== Proteins co-purifying with HA-tagged bromodomain protein BDP2 from Plasmodium falciparum blood-stage nuclear extract ==

The bromodomain protein BDP2 was tagged with an HA epitope at its endogenous locus in P. falciparum 3D7. Anti-HA pull-downs were made from native nuclear extract of mixed asexual blood-stage parasites and compared with the same pull-down from parasites without an HA-tagged protein. Bromodomains bind acetylated lysines on histone tails, so BDP2's partners are candidate members of an epigenetic reader complex.

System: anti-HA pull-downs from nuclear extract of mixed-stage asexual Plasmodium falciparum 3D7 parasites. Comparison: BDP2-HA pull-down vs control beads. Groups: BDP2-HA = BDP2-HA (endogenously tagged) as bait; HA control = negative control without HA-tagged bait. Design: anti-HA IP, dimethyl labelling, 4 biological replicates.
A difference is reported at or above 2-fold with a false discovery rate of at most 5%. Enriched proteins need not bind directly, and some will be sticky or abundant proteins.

Of 401 proteins tested, 30 were enriched.

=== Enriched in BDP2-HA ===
Gene name	Protein	Fold	Same direction in	q
PF3D7_1212900	Bromodomain protein 2, putative	110-fold	4/4	0.0003
PF3D7_1124300	Uncharacterized protein	99-fold	4/4	0.0002
PF3D7_1033700	Bromodomain protein 1	90-fold	4/4	0.0002
PF3D7_0619400	Cell division cycle protein 48 homologue, putative	15-fold	2/2	0.03
PF3D7_1118600	Histone acetyltransferase	14-fold	2/2	0.03
PF3D7_1451200	Uncharacterized protein	11-fold	4/4	0.006
PF3D7_0319700	ABC transporter I family member 1, putative	9.2-fold	3/3	0.02
PF3D7_0907400	ATP-dependent protease ATPase subunit ClpY	7.5-fold	3/3	0.03
PF3D7_0628600	DNA methyltransferase 1-associated protein 1, putative	7-fold	2/2	0.04
PF3D7_1322300	BRCT domain-containing protein	6.2-fold	2/2	0.04
PF3D7_0611400	SWIB/MDM2 domain-containing protein	5.9-fold	3/3	0.03
PF3D7_1128000		5.8-fold	4/4	0.02
PF3D7_1221000	Histone-lysine N-methyltransferase, H3 lysine-4 specific	5.8-fold	4/4	0.03
PF3D7_1316900	Enhancer of polycomb-like protein	5.4-fold	3/3	0.03
PF3D7_0306100	Uncharacterized protein	5-fold	4/4	0.02
PF3D7_1329600	Uncharacterized protein	4.7-fold	4/4	0.03
PF3D7_0514900	Uncharacterized protein	4.4-fold	3/3	0.03
PF3D7_1032700	Uncharacterized protein	4.4-fold	4/4	0.02
PF3D7_1225200	SANT domain-containing protein	4.4-fold	4/4	0.04
PF3D7_1205800	High mobility group protein B3, putative	4.2-fold	4/4	0.04
PF3D7_0710200	Uncharacterized protein	4.2-fold	4/4	0.02
PF3D7_1361000	Protein arginine N-methyltransferase	4.1-fold	4/4	0.02
ACT2	Actin-2	4.1-fold	3/3	0.03
PF3D7_1023900	Chromodomain-helicase-DNA-binding protein 1 homolog, putative	3.9-fold	4/4	0.03
PF3D7_1007700	AP2 domain transcription factor AP2-I	3.4-fold	4/4	0.03
PF3D7_0714000	Histone H2B	3.3-fold	4/4	0.03
PF3D7_1475600	Bromodomain protein, putative	3.2-fold	4/4	0.03
PF3D7_0320900	Histone H2A	2.8-fold	4/4	0.03
PF3D7_1356800	Serine/threonine protein kinase, putative	2.5-fold	4/4	0.03
PF3D7_1331800	60S ribosomal protein L23, putative	2.2-fold	4/4	0.04

The bait comes out alongside bromodomain protein 1 and the uncharacterized PF3D7_1124300, which together form the BDP1/BDP2 core. Several proteins that make up a separate BDP4-centred module are also enriched: a SWIB/MDM2-domain protein, CHD1, HMGB3, AP2-I, PF3D7_1128000, PF3D7_0306100, PF3D7_1329600 and a SANT-domain protein. This points to contact between the two complexes. The four replicates are two independent nuclear extracts, each measured as a forward and a label-swapped reverse pull-down.